## Gallus gallus Uncharacterized protein (CTSS) [A0A3Q2TU29]

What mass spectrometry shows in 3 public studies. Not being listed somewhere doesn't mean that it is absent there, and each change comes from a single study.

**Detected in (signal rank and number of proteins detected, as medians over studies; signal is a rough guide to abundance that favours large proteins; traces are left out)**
liver  no. 1600 of 5300 (1 study)
bursa of Fabricius (Gallus gallus with Reticuloendotheliosis virus)  no. 1700 of 5600 (1 study)

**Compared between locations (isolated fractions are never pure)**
Gallus gallus embryo cells | migrasomes (collagen) vs cell body | 1.5× higher (n=3)
Gallus gallus embryo cells | migrasomes (trypsin) vs cell body | 1.5× higher (n=2)